**Uncharacterized protein (PF3D7_1438600), Plasmodium falciparum [Q8IL82]**

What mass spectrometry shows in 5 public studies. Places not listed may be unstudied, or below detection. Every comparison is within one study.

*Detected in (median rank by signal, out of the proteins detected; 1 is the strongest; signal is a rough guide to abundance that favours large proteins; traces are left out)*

gametocytes | rank 730 of 4300 (1 study)
asexual blood stage (Plasmodium falciparum with Homo sapiens) | rank 860 of 5900 (1 study)
cultured cells (Plasmodium falciparum with Homo sapiens) | rank 870 of 2600 (1 study)
cultured cells | rank 1200 of 3800 (2 studies, 1100 to 1300)

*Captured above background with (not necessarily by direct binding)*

SPM3-BirA*-GFP pull-down vs parental control pull-down — streptavidin pull-downs from Plasmodium falciparum 3D7-iGP stage III gametocytes grown in human erythrocytes — 2.1× (n=3)